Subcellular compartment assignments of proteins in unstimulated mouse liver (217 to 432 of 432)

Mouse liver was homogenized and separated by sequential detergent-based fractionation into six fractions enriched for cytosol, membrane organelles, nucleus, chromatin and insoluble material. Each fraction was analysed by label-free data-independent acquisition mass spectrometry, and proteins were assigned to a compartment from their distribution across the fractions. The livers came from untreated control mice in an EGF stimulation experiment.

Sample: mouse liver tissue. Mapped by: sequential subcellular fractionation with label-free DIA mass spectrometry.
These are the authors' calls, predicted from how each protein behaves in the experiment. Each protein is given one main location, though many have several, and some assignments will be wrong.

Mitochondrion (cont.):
Nadk2; Ndufa10; Ndufa2; Ndufb3; Ndufs2; Ndufs4; Ndufs6; Ndufs7; Ndufs8; Ndufv2; Oat; Ogdh.
Oxct1; Pck2; Pdhx; Pdk1; Pitrm1; Pmpca; Pmpcb; Ppif; Rars2; Sco2; Sdha; Slc25a1.
Slc25a24; Sqor; Suclg1; Timm13; Timm17b; Timm23; Timm44; Timm50; Timm8b; Timm9; Tomm40; Tomm70.
Tsfm; Tufm; Uqcrc1; Uqcrc2; Uqcrfs1.

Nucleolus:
Ddx21; Nat10; Nop56; Pspc1; Rrp9; Top1; Utp14a.

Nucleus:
Cdkn2aip; H1-0; H1-5; H4c1; Hp1bp3; Imp3; Kdm1a; Lemd3; Lmna; Lmnb1; Lmnb2.
Mta2; Nbn; Nop10; Nup155; Nup93; Pds5a; Pds5b; Polr2a; Psip1; Rad21; Rfc2.
Smarca5; Smarcc1; Snu13; Tcea1; Thoc1; Thoc5; Yy1.

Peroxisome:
Acot8; Acox1; Acox3; Agps; Crot; Decr2; Ehhadh; Hsd17b4; Lonp2; Pecr; Pex1; Pex14; Pex6; Phyh; Pxmp2; Pxmp4; Slc25a17.

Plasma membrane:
Atp1a1; Atp1b1; Bcam; Cd151; Cdh2; Cnp; Cpd; Ctnnb1; Flot1; Flot2; Gnai3; Icam1; Itga5.
Itga6; Itgb1; Itgb5; Lnpep; Mrc2; Myadm; Nectin2; Nptn; Nrp1; Nt5e; Pkp4; Plxna1; Ralb.
Rhog; Slc2a1; Snap23; Stom; Stx4.

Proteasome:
Psma1; Psma2; Psma4; Psma5; Psma6; Psma7; Psmb1; Psmb2; Psmb3; Psmb4; Psmb6; Psmb7; Psmb8.
Psmc1; Psmc2; Psmc4; Psmd1; Psmd11; Psmd12; Psmd13; Psmd14; Psmd2; Psmd3; Psmd4; Psmd6; Psmd7.
Psmd8; Psme1; Psme2; Psme3.

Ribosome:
Rpl10; Rpl10a; Rpl12; Rpl13; Rpl14; Rpl15; Rpl18; Rpl18a; Rpl19; Rpl21; Rpl22; Rpl23; Rpl23a; Rpl24; Rpl27; Rpl27a; Rpl28; Rpl3; Rpl30; Rpl31; Rpl32; Rpl34; Rpl35.
Rpl35a; Rpl36; Rpl37a; Rpl38; Rpl4; Rpl5; Rpl6; Rpl7; Rpl7a; Rpl8; Rpl9; Rplp0; Rplp2; Rps11; Rps12: UniProt gives nucleus and nucleolus; Rps13; Rps14; Rps15; Rps15a; Rps16; Rps19; Rps2; Rps20.
Rps21; Rps23; Rps25; Rps26; Rps27; Rps28; Rps29; Rps3; Rps3a; Rps4x; Rps5; Rps6; Rps8; Rps9; Rpsa.